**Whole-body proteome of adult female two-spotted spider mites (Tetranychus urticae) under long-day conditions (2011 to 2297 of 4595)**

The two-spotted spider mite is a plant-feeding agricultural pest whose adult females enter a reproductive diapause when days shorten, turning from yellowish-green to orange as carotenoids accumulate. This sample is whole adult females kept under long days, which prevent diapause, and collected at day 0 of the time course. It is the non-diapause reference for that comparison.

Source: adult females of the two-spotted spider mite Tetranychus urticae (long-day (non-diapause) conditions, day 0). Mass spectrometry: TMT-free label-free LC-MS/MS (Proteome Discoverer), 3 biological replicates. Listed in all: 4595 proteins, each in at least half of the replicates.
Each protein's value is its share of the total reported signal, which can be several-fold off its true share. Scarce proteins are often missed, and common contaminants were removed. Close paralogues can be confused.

| Gene or accession | Protein name | Amount (ppm) |
| --- | --- | --- |
| tetur20g01450 | length:502 (n/a) (nuclear receptor-binding protein) | 50 |
| tetur27g01580 | length:493 (n/a) (protein arginine N-methyltransferase 6) | 50 |
| tetur03g08060 | length:174 (n/a) (hypothetical protein) | 50 |
| tetur08g02660 | length:282 (n/a) (Hypothetical protein) | 50 |
| tetur18g01250 | length:442 (n/a) (conserved hypothetical protein) | 50 |
| tetur05g06510 | length:919 (n/a) (exocyst complex component 2) | 49 |
| tetur10g02010 | length:746 (n/a) (PREDICTED: similar to Putative pre-mRNA splicing factor RNA helicase) | 49 |
| tetur18g02400 | length:1285 (n/a) (hypothetical protein) | 49 |
| tetur01g12920 | length:927 (n/a) (unnamed protein product) | 49 |
| tetur04g06220 | length:143 (n/a) (SAP domain-containing ribonucleoprotein) | 49 |
| tetur49g00080 | length:181 (n/a) (Hypothetical protein) | 49 |
| tetur07g02950 | length:134 (n/a) (Hypothetical protein) | 49 |
| tetur06g05670 | length:376 (nudix) (nucleoside diphosphate linked moiety X) (n/a) (nudix) (n/a) (nudix) | 49 |
| tetur01g13700 | length:872 (Unr) (upstream of N-ras, isoform A) (CSD) (hypothetical protein) | 49 |
| tetur03g07770 | length:183 (n/a) (Transmembrane and coiled-coil domain-containing protein 1) | 49 |
| tetur04g01560 | length:623 (n/a) (unnamed protein product) | 49 |
| tetur05g05550 | length:591 (n/a) (unnamed protein product) | 49 |
| tetur01g03690 | length:341 (n/a) (RecName: Full) | 49 |
| tetur07g06540 | length:415 (n/a) (ankyrin repeat and MYND domain-containing protein 2) | 49 |
| tetur43g00080 | length:843 (n/a) (vitellogenin) (n/a) (vitellogenin) | 49 |
| tetur03g08630 | length:131 (DH31) (Neuropeptide precursor) (DH31) (Neuropeptide precursor) | 49 |
| tetur14g02900 | length:150 (n/a) (Mitochondrial fission 1 protein) | 48 |
| tetur11g03390 | length:331 (BUB3) (Mitotic checkpoint protein BUB3) | 48 |
| tetur27g00490 | length:870 (n/a) (multiple PDZ domain protein) | 48 |
| tetur03g08070 | length:227 (n/a) (ubiquitin carboxyl-terminal hydrolase isozyme L3) | 48 |
| tetur17g01660 | length:202 (n/a) (Charged multivesicular body protein 1b) | 48 |
| tetur10g03540 | length:348 (n/a) (conserved hypothetical protein) | 48 |
| tetur20g00270 | length:107 (n/a) (haloacid dehalogenase-like hydrolase domain-containing protein 3) | 48 |
| tetur31g01620 | length:285 (n/a) (protein of unknown function DUF28) | 48 |
| tetur06g04240 | length:216 (n/a) (mitochondrial import inner membrane translocase subunit Tim23) | 48 |
| tetur21g03130 | length:841 (n/a) (Hypothetical protein) | 48 |
| tetur11g00360 | length:582 (n/a) (synembryn-A) | 48 |
| tetur10g03560 | length:537 (n/a) (unnamed protein product) | 48 |
| tetur14g03490 | length:653 (n/a) (Hypothetical protein) | 48 |
| tetur14g03300 | length:361 (n/a) (monoacylglycerol lipase ABHD12) | 48 |
| tetur16g02280 | length:179 (n/a) (PRA1 family protein 3) | 48 |
| tetur03g06480 | length:252 (n/a) (microtubule-associated protein tau) | 48 |
| tetur02g08480 | length:117 (n/a) (vesicle-associated membrane protein 2) | 48 |
| tetur04g03650 | length:145 (n/a) (50S ribosomal protein L27) | 48 |
| tetur11g01830 | length:480 (n/a) (Glycosyltransferase, MGT) | 48 |
| tetur22g00700 | length:1268 (elp-1) (elongator complex protein 1) (elp-1) (elongator complex protein 1) (n/a) (unnamed protein product) | 48 |
| tetur06g03860 | length:191 (n/a) (Lipocalin family protein) | 48 |
| tetur17g01040 | length:410 (n/a) (beta-tubulin) | 48 |
| tetur21g01110 | length:193 (CPR 5) (cuticle protein) | 48 |
| tetur31g01420 | length:394 (n/a) (prolidase) | 47 |
| tetur04g00650 | length:242 (n/a) (cytochrome c-type heme lyase) | 47 |
| tetur22g01020 | length:411 (n/a) (non-specific lipid-transfer protein) | 47 |
| tetur61g00040 | length:587 (n/a) (unnamed protein product) | 47 |
| tetur05g00330 | length:648 (n/a) (alkaline phosphatase) | 47 |
| tetur01g15430 | length:91 (n/a) (Small nuclear ribonucleoprotein F) | 47 |
| tetur14g03650 | length:756 (n/a) (unnamed protein product) | 47 |
| tetur01g01740 | length:274 (n/a) (DNA-directed RNA polymerase II subunit RPB3) | 47 |
| tetur05g06750 | length:262 (n/a) (AI-BP family protein) | 47 |
| tetur16g00230 | length:209 (n/a) (Neighbor of COX4) | 47 |
| tetur09g04030 | length:573 (n/a) (CWF19-like protein 1) | 46 |
| tetur01g00570 | length:204 (n/a) (RAB35, member RAS oncogene family) | 46 |
| tetur17g02690 | length:599 (n/a) (clathrin interactor 1) | 46 |
| tetur15g02340 | length:249 (n/a) (PREDICTED: similar to mitochondrial ribosomal protein L50) | 46 |
| tetur31g01080 | length:188 (n/a) (39S ribosomal protein L18, mitochondrial precursor) | 46 |
| tetur11g05690 | length:301 (n/a) (Down syndrome critical region protein 3) | 46 |
| tetur04g06210 | length:273 (n/a) (unnamed protein product) | 46 |
| tetur30g00840 | length:607 (GGT1) (gamma-glutamyltranspeptidase 1) (n/a) (gamma-glutamyltranspeptidase 1) | 46 |
| tetur36g01090 | length:954 (n/a) (conserved hypothetical protein) | 46 |
| tetur07g00350 | length:824 (n/a) (DNA replication licensing factor MCM3) | 46 |
| tetur04g01780 | length:732 (n/a) (glutamine-dependent NAD) | 46 |
| tetur37g00470 | length:532 (n/a) (PREDICTED: hypothetical protein) | 46 |
| tetur17g02650 | length:253 (n/a) (SUMO activating enzyme) | 46 |
| tetur14g01440 | length:316 (n/a) (hypothetical protein) | 46 |
| tetur08g06120 | length:175 (n/a) (Hypothetical protein) | 46 |
| tetur01g03920 | length:195 (n/a) (COP9 signalosome complex subunit 8) | 46 |
| tetur02g03880 | length:342 (n/a) (retinol dehydrogenase 13) | 46 |
| tetur02g11960 | length:218 (n/a) (apolipoprotein D, putative) | 46 |
| tetur21g02200 | length:325 (n/a) (PREDICTED: similar to Apoptotic chromatin condensation inducer in the nucleus) | 46 |
| tetur101g00020 | length:185 (n/a) (NEDD8-conjugating enzyme Ubc12) | 46 |
| tetur11g05650 | length:144 (n/a) (alpha-glucosidase) | 46 |
| tetur02g02180 | length:96 (n/a) (Hypothetical protein) | 45 |
| tetur27g00760 | length:424 (n/a) (flotillin 2) | 45 |
| tetur02g07040 | length:1181 (n/a) (unnamed protein product) | 45 |
| tetur17g02710 | length:303 (n/a) (short-chain dehydrogenase) | 45 |
| tetur13g04230 | length:195 (n/a) (Hypothetical protein) | 45 |
| tetur28g01770 | length:230 (n/a) (unnamed protein product) | 45 |
| tetur140g00020 | length:140 (n/a) (Der f 2 allergen) | 45 |
| tetur02g10570 | length:938 (AGO-1F) (ortholog of Argonaute-1 (Drosophila melanogaster)) | 45 |
| tetur13g02530 | length:407 (n/a) (DnaJ) | 45 |
| tetur22g01710 | length:239 (n/a) (pleckstrin homology domain containing, family A) | 45 |
| tetur37g00340 | length:591 (TuCCE-58) (Carboxyl/cholinesterase) | 45 |
| tetur09g03130 | length:271 (n/a) (Hypothetical protein) | 45 |
| tetur11g05610 | length:470 (n/a) (unnamed protein product) | 45 |
| tetur07g05380 | length:361 (n/a) (DnaJ homolog subfamily B member 11 precursor) | 45 |
| tetur08g02490 | length:466 (n/a) (glycosyltransferase, MGT family) | 45 |
| tetur10g05190 | length:1149 (n/a) (sodium bicarbonate cotransporter) | 45 |
| tetur25g01750 | length:134 (n/a) (Prefoldin subunit 4) | 45 |
| tetur02g02090 | length:226 (n/a) (Hypothetical protein) | 45 |
| tetur04g03320 | length:214 (n/a) (calcyclin binding protein) | 45 |
| tetur11g04390 | length:426 (CYP392A5) (Cytochrome P450 - CYP392A5) | 45 |
| tetur01g07010 | length:758 (n/a) (unnamed protein product) | 45 |
| tetur06g06080 | length:190 (MCTS1) (Cap-binding translation enhancer protein MCTS1) | 44 |
| tetur58g00090 | length:222 (n/a) (Hypothetical protein) | 44 |
| tetur03g03690 | length:259 (n/a) (Hypothetical protein) | 44 |
| tetur16g00170 | length:337 (n/a) (39S ribosomal protein L45, mitochondrial precursor) | 44 |
| tetur11g01250 | length:442 (n/a) (Glycosyltransferase, MGT) | 44 |
| tetur37g00200 | length:1387 (n/a) (neuromusculin, putative) | 44 |
| tetur24g01250 | length:391 (n/a) (translation initiation factor eIF-2B subunit delta) | 44 |
| tetur02g04120 | length:530 (n/a) (transcription initiation factor TFIID subunit 6) (n/a) (transcription initiation factor TFIID subunit 6) | 44 |
| tetur12g02870 | length:1350 (n/a) (RecName: Full) | 44 |
| tetur09g01890 | length:882 (n/a) (WD repeat-containing protein 3) | 44 |
| tetur25g00040 | length:425 (n/a) (ubiquitin-like 7) | 44 |
| tetur36g01240 | length:752 (n/a) (PREDICTED: protein tyrosine phosphatase, non-receptor type 23) | 44 |
| tetur29g01180 | length:279 (n/a) (Carbonic anhydrase 2) | 44 |
| tetur11g01590 | length:525 (n/a) (unnamed protein product) | 44 |
| tetur24g00460 | length:925 (n/a) (XPA binding protein 2) | 44 |
| tetur03g05890 | length:187 (n/a) (eukaryotic translation initiation factor 4E) | 44 |
| tetur04g09310 | length:304 (n/a) (WD repeat-containing protein 61) | 44 |
| tetur07g03970 | length:199 (n/a) (apolipoprotein D) | 44 |
| tetur28g00430 | length:446 (n/a) (cytoplasmic dynein 1 light intermediate chain 1) | 44 |
| tetur08g05210 | length:414 (n/a) (poly) | 43 |
| tetur02g01580 | length:165 (n/a) (unnamed protein product) | 43 |
| tetur43g00530 | length:419 (n/a) (microtubule-actin crosslinking factor 1) | 43 |
| tetur15g01480 | length:219 (CPAP 7) (cuticular protein analogous to peritrophins 1-A) | 43 |
| tetur21g00010 | length:809 (n/a) (oxidase/peroxidase) | 43 |
| tetur01g08300 | length:547 (n/a) (DEAD) | 43 |
| tetur01g00060 | length:1059 (n/a) (acetylglucosaminyl-transferase) | 43 |
| tetur28g02050 | length:427 (n/a) (hypothetical protein BRAFLDRAFT_70782) | 43 |
| tetur12g02900 | length:878 (n/a) (CCAAT/enhancer-binding protein zeta) | 43 |
| tetur03g06500 | length:91 (n/a) (cytochrome c oxidase polypeptide VIII) | 43 |
| tetur28g00390 | length:577 (n/a) (NOP14 nucleolar protein homolog) | 43 |
| tetur13g03300 | length:138 (n/a) (Signal recognition particle 19 kDa protein) | 43 |
| tetur05g01660 | length:423 (n/a) (unnamed protein product) | 43 |
| tetur01g14440 | length:425 (n/a) (acid phosphatase-1) | 43 |
| tetur12g01430 | length:311 (n/a) (Ras-related GTP binding A) | 43 |
| tetur02g07200 | length:150 (n/a) (putative glutamate synthetase) | 43 |
| tetur27g01810 | length:436 (n/a) (Hypothetical protein) | 43 |
| tetur15g01880 | length:117 (Atg8a) (Similar to Autophagy-specific gene 8a) (n/a) (Gamma-aminobutyric acid receptor-associated protein) | 43 |
| tetur14g00600 | length:222 (CSNK2B) (casein kinase II beta subunit) (n/a) (casein kinase II beta subunit) | 43 |
| tetur20g03230 | length:250 (n/a) (Hypothetical protein) | 43 |
| tetur31g01250 | length:238 (n/a) (ethanolamine-phosphate cytidylyltransferase) | 43 |
| tetur12g00530 | length:696 (n/a) (RAD50-interacting protein 1) | 43 |
| tetur13g02840 | length:582 (CYP381A2) (Cytochrome P450 - CYP381A2) | 43 |
| tetur14g02620 | length:452 (n/a) (FAD dependent oxidoreductase) | 43 |
| tetur11g06320 | length:1232 (n/a) (PREDICTED: laminin, beta 1) | 43 |
| tetur07g06050 | length:286 (n/a) (Hypothetical protein) | 43 |
| tetur08g04410 | length:814 (n/a) (transducin) | 42 |
| tetur02g03790 | length:349 (n/a) (CG10920-PA) | 42 |
| tetur04g01830 | length:426 (n/a) (Las1-like protein) | 42 |
| tetur11g03900 | length:416 (n/a) (U3 small nucleolar RNA-interacting protein 2) | 42 |
| tetur07g02020 | length:1063 (n/a) (FACT complex subunit SPT16) | 42 |
| tetur03g01720 | length:320 (n/a) (unnamed protein product) | 42 |
| tetur35g00600 | length:546 (n/a) (unnamed protein product) | 42 |
| tetur21g01840 | length:90 (n/a) (conserved hypothetical protein) | 42 |
| tetur31g01110 | length:461 (n/a) (unnamed protein product) | 42 |
| tetur03g00110 | length:181 (n/a) (lethal) | 42 |
| tetur06g00730 | length:575 (n/a) (serine palmitoyltransferase 2) | 42 |
| tetur18g02920 | length:784 (n/a) (CDC5-related protein) | 42 |
| tetur02g06340 | length:1867 (n/a) (fatty acid synthase) | 42 |
| tetur12g03090 | length:399 (n/a) (SET and MYND domain-containing protein 2) | 42 |
| tetur21g03140 | length:354 (n/a) (Hypothetical protein) | 42 |
| tetur03g09340 | length:193 (n/a) (polyprotein) | 42 |
| tetur14g03960 | length:50 (n/a) (PREDICTED: hypothetical protein, partial) | 42 |
| tetur08g06070 | length:895 (n/a) (unnamed protein product) | 41 |
| tetur07g06040 | length:642 (n/a) (unnamed protein product) | 41 |
| tetur08g01560 | length:234 (n/a) (PREDICTED: hypothetical protein) | 41 |
| tetur11g05070 | length:177 (Myosuppressin) (Neuropeptide precursor.) (IMRFa) (Neuropeptide precursor) | 41 |
| tetur05g08430 | length:1105 (n/a) (Hypothetical protein) | 41 |
| tetur32g00970 | length:164 (n/a) (conserved hypothetical protein) | 41 |
| tetur02g10550 | length:183 (n/a) (unknown) | 41 |
| tetur06g02580 | length:322 (TuPap-19) (Cathepsin B) | 41 |
| tetur27g02380 | length:136 (n/a) (ancient ubiquitous protein 1) | 41 |
| tetur21g01280 | length:379 (n/a) (tRNA) | 41 |
| tetur01g12170 | length:519 (n/a) (conserved hypothetical protein) | 41 |
| tetur02g06240 | length:193 (n/a) (unnamed protein product) | 41 |
| tetur12g01980 | length:266 (n/a) (patched sphingolipid transporter) | 41 |
| tetur02g14420 | length:203 (n/a) (Hypothetical protein) | 41 |
| tetur36g00790 | length:78 (n/a) (Hypothetical protein) | 41 |
| tetur04g04850 | length:896 (n/a) (PREDICTED: hypothetical protein) | 41 |
| tetur112g00010 | length:148 (n/a) (Mid1-interacting protein 1) | 41 |
| tetur13g00170 | length:572 (n/a) (eukaryotic translation initiation factor 2A) | 41 |
| tetur36g00480 | length:307 (TFDP1) (transcription factor Dp-1) | 41 |
| tetur09g06270 | length:1062 (n/a) (stromal antigen 2 isoform a) | 41 |
| tetur09g00540 | length:226 (DDM9-7) (Conserved Protein of Unknown Function with 2 DM9 repeats) (n/a) (farnesoic acid O-methyltransferase-like protein) | 41 |
| tetur11g05840 | length:364 (n/a) (large subunit GTPase 1 homolog) | 41 |
| tetur27g01760 | length:303 (n/a) (transcription initiation factor IIB) | 41 |
| tetur01g03890 | length:276 (n/a) (PREDICTED: hypothetical protein) | 40 |
| tetur31g00680 | length:199 (ApoD21) (Apolipoprotein D precursor) (ApoD21) (Apolipoprotein precursor) (n/a) (Lipocalin family protein) | 40 |
| tetur12g02370 | length:345 (n/a) (hypothetical protein) | 40 |
| tetur18g00340 | length:600 (n/a) (Hypothetical protein) | 40 |
| tetur03g04800 | length:441 (n/a) (tRNA) | 40 |
| tetur14g02290 | length:1310 (TuABCC-30) (ABC-transporter, class C) | 40 |
| tetur14g00290 | length:348 (n/a) (V-type proton ATPase subunit d 2) | 40 |
| tetur17g01550 | length:204 (n/a) (protein lin-7 homolog B) | 40 |
| tetur38g00380 | length:207 (n/a) (ras-related protein Rab-18) | 40 |
| tetur02g08520 | length:135 (n/a) (NADH dehydrogenase) | 40 |
| tetur11g00590 | length:246 (n/a) (ATP-dependent Clp protease proteolytic subunit) | 40 |
| tetur28g00410 | length:155 (n/a) (nuclear cap-binding protein subunit 2) | 40 |
| tetur15g01600 | length:219 (n/a) (ras-related protein Rab-32) | 40 |
| tetur11g04980 | length:322 (n/a) (Endonuclease G, mitochondrial precursor) | 40 |
| tetur30g01670 | length:58 (n/a) (PREDICTED: hypothetical protein) | 40 |
| tetur32g01330 | length:657 (TuABCB-02) (ABC-transporter, class B) | 40 |
| tetur01g13560 | length:310 (ZN207) (Zinc Finger protein 207) | 40 |
| tetur36g00500 | length:273 (n/a) (PREDICTED: similar to mitochondrial ribosomal protein, L9, putative) | 40 |
| tetur06g01820 | length:667 (n/a) (hypothetical protein) | 40 |
| tetur12g00340 | length:556 (n/a) (apoptosis inhibitor 5) | 40 |
| tetur13g01180 | length:157 (n/a) (PREDICTED: hypothetical protein) | 40 |
| tetur01g08650 | length:257 (GTF2F2) (general transcription factor IIF subunit 2) (n/a) (general transcription factor IIF subunit 2) | 40 |
| tetur11g01740 | length:1076 (n/a) (PREDICTED: similar to clathrin coat assembly protein) | 40 |
| tetur28g01220 | length:893 (n/a) (STE20-like serine/threonine-protein kinase) | 40 |
| tetur26g01050 | length:361 (n/a) (putative peptidylglycine alpha-hydroxylating monooxygenase) | 40 |
| tetur33g01380 | length:603 (n/a) (geranylgeranyl transferase type-2 subunit alpha) | 40 |
| tetur04g07340 | length:496 (n/a) (unnamed protein product) | 39 |
| tetur27g00510 | length:215 (n/a) (charged multivesicular body protein 6) | 39 |
| tetur21g01520 | length:307 (mts) (microtubule star (mts)) (n/a) (serine/threonine-protein phosphatase 4 catalytic subunit) | 39 |
| tetur24g01310 | length:559 (TuCCE-44) (Carboxyl/cholinesterase) | 39 |
| tetur03g08580 | length:176 (n/a) (ADP-ribosylation factor 6) | 39 |
| tetur12g02140 | length:208 (n/a) (Hypothetical protein) | 39 |
| tetur09g02260 | length:409 (AMSH) (STAM-binding protein, Endosome-associated ubiquitin isopeptidase) (n/a) (unnamed protein product) | 39 |
| tetur05g09318 | length:254 (SPA1) (Secreted Protein, family A) (SSGPA1) (Putative Secreted (Salivary Gland) Protein, family A) (n/a) (n/a) | 39 |
| tetur02g08640 | length:732 (n/a) (vinexin) | 39 |
| tetur01g15330 | length:1329 (TuABCC-04) (ABC-transporter, class C) | 39 |
| tetur28g00330 | length:1107 (n/a) (PREDICTED: similar to Neurexin IV CG6827-PB, isoform B) | 39 |
| tetur30g01460 | length:1017 (n/a) (dynactin 1) | 39 |
| tetur21g02840 | length:418 (n/a) (tumor susceptibility protein 101) | 39 |
| tetur01g00810 | length:378 (n/a) (PREDICTED: similar to inositol 1,3,4-triphosphate 5/6 kinase) | 39 |
| tetur16g02270 | length:181 (n/a) (unnamed protein product) | 38 |
| tetur25g00220 | length:329 (n/a) (PREDICTED: hypothetical protein) | 38 |
| tetur22g01730 | length:90 (n/a) (Hypothetical protein) | 38 |
| tetur08g06610 | length:941 (INPP5) (Inositol polyphosphate-5-phosphatase, Type II inositol-1,4,5-trisphosphate 5-phosphatase) | 38 |
| tetur01g08960 | length:170 (n/a) (AIG2 family protein) | 38 |
| tetur01g15070 | length:83 (n/a) (Hypothetical protein) | 38 |
| tetur10g04560 | length:510 (n/a) (BAG family molecular chaperone regulator 5) | 38 |
| tetur28g00560 | length:184 (n/a) (dihydrofolate reductase) | 38 |
| tetur06g00950 | length:109 (n/a) (cysteine and glycine-rich protein 3) | 38 |
| tetur16g01220 | length:385 (n/a) (1-acyl-sn-glycerol-3-phosphate acyltransferase gamma) | 38 |
| tetur04g02790 | length:308 (MRP35) (28S ribosomal protein S35, mitochondrial) (n/a) (Hypothetical protein) | 38 |
| tetur05g06570 | length:508 (CYP389C11) (Cytochrome P450 - CYP389C11) | 38 |
| tetur14g00500 | length:544 (n/a) (small nuclear ribonucleoprotein Sm D1) | 38 |
| tetur01g00620 | length:325 (n/a) (unnamed protein product) | 38 |
| tetur11g00490 | length:867 (n/a) (PREDICTED: IQ motif and Sec7 domain 1) | 38 |
| tetur04g00970 | length:987 (U1ZFP1) (Zinc Finger protein of the U1/C2H2 type) (n/a) (Hypothetical protein) | 38 |
| tetur20g00410 | length:374 (n/a) (calcium-dependent protein kinase) | 38 |
| tetur23g02440 | length:685 (n/a) (unnamed protein product) | 38 |
| tetur15g00460 | length:473 (n/a) (viral A-type inclusion protein) | 38 |
| tetur05g08150 | length:407 (n/a) (splicing factor, arginine/serine-rich 2) | 37 |
| tetur13g03440 | length:564 (n/a) (bifunctional polynucleotide phosphatase/kinase) | 37 |
| tetur07g01980 | length:142 (n/a) (Golgi SNAP receptor complex member 2) | 37 |
| tetur06g05680 | length:84 (n/a) (unnamed protein product) | 37 |
| tetur11g06280 | length:315 (n/a) (PREDICTED: similar to CG17816 CG17816-PG) | 37 |
| tetur11g01350 | length:332 (pinch) (pinch) (n/a) (unnamed protein product) | 37 |
| tetur28g00920 | length:343 (n/a) (unnamed protein product) | 37 |
| tetur14g03400 | length:389 (n/a) (mitochondrial ribosomal protein S9) | 37 |
| tetur05g03510 | length:291 (n/a) (ribosome production factor 2 homolog) | 37 |
| tetur27g02470 | length:142 (n/a) (PREDICTED: hypothetical protein) | 37 |
| tetur01g09290 | length:477 (n/a) (translation initiation factor eIF-2B subunit gamma) | 37 |
| tetur05g07970 | length:1566 (n/a) (conserved hypothetical protein) | 37 |
| tetur05g08540 | length:2582 (n/a) (dystrophin) | 37 |
| tetur21g01820 | length:102 (n/a) (conserved hypothetical protein) | 37 |
| tetur02g03890 | length:603 (n/a) (serine/threonine-protein kinase OSR1) | 37 |
| tetur07g00270 | length:1460 (n/a) (DNA topoisomerase 2-alpha) | 37 |
| tetur06g01580 | length:506 (n/a) (unnamed protein product) | 37 |
| tetur13g01410 | length:406 (n/a) (DnaJ) | 37 |
| tetur12g00430 | length:1173 (n/a) (PREDICTED: cell division cycle 2-like 5) | 37 |
| tetur17g01490 | length:158 (n/a) (ubiquitin extension protein) | 37 |
| tetur34g00500 | length:575 (n/a) (coronin) | 37 |
| tetur09g03820 | length:929 (n/a) (microsomal triglyceride transfer protein large subunit) | 37 |
| tetur04g06680 | length:863 (n/a) (DNA replication licensing factor MCM6) | 37 |
| tetur19g01840 | length:226 (n/a) (CD63 antigen) | 37 |
| tetur01g06120 | length:527 (CYP387A2) (Cytochrome P450 - CYP387A2) | 37 |
| tetur03g06210 | length:164 (n/a) (N-acetyltransferase ARD1 homolog) | 37 |
| tetur10g03380 | length:608 (n/a) (integrator complex subunit 11) | 37 |
| tetur30g01200 | length:99 (sNPF) (Neuropeptide precursor.) (sNPF) (Neuropeptide precursor) | 37 |
| tetur11g04400 | length:411 (n/a) (lola) | 37 |
| tetur01g03420 | length:425 (n/a) (PREDICTED: similar to AGAP003501-PA) | 37 |
| tetur11g03040 | length:296 (n/a) (conserved hypothetical protein) | 37 |
| tetur03g03590 | length:759 (SF3A1) (Splicing factor 3A subunit 1) | 36 |
| tetur29g01540 | length:335 (n/a) (conserved hypothetical protein) | 36 |
| tetur01g15910 | length:113 (n/a) (U6 snRNA-associated Sm-like protein LSm7) | 36 |
| tetur13g03920 | length:734 (n/a) (unnamed protein product) | 36 |
| tetur130g00020 | length:300 (n/a) (ADP/ATP translocase) | 36 |
| tetur06g01000 | length:580 (n/a) (cleavage and polyadenylation specificity factor subunit 6) | 36 |
| tetur02g08880 | length:202 (n/a) (tetratricopeptide repeat protein 1) | 36 |
| tetur06g01830 | length:696 (n/a) (conserved hypothetical protein) | 36 |
| tetur10g01810 | length:586 (n/a) (3',5'-cyclic AMP phosphodiesterase) | 36 |
| tetur01g04720 | length:501 (n/a) (unnamed protein product) | 36 |
| tetur09g02000 | length:683 (TuABCG-13) (ABC-transporter, class G) | 36 |
| tetur03g00220 | length:638 (n/a) (Hypothetical protein) | 36 |
| tetur02g05820 | length:498 (n/a) (Hypothetical protein) | 36 |
| tetur01g00310 | length:215 (n/a) (Hypothetical protein) | 36 |
| tetur08g06840 | length:316 (n/a) (NAD-dependent deacetylase sirtuin-5) | 36 |
| tetur16g03410 | length:184 (ApoD11) (Apolipoprotein D precursor) (n/a) (PREDICTED: similar to apolipoprotein D) | 36 |